# Macaca mulatta Chloride intracellular channel protein (CLIC5)

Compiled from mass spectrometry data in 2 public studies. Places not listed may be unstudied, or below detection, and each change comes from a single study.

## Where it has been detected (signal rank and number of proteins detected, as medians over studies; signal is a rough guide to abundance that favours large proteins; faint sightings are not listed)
* ileocecum [rank 1500 of 5300 (1 study)]
* duodenum [rank 2300 of 5900 (1 study)]

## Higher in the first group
* gestation day 110 vs day 85 [albumin-depleted amniotic fluid from pregnant rhesus macaques]: 2.5x (n=7)

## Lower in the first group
* gestation day 135 vs day 110 [albumin-depleted amniotic fluid from pregnant rhesus macaques]: 2.4x (n=7)